# CD630_16930 – Dinitrogenase iron-molybdenum cofactor, Clostridioides difficile

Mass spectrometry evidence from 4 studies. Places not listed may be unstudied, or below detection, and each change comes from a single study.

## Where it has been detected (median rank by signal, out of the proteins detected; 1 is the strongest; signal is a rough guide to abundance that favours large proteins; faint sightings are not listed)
cultured cells; no. 240 of 1600 (3 studies, 11 to 280)
cultured cells (Clostridioides difficile with Agathobacter rectalis); no. 640 of 1700 (1 study)

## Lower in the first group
Clostridioides difficile 630 grown anaerobically in mGAM medium; co-culture with Agathobacter rectalis vs mono-culture: 3.5× (n=4)
spores of Clostridioides difficile 630 vs vegetative cells of Clostridioides difficile 630 grown in culture; spores vs vegetative cells: 9× (n=3)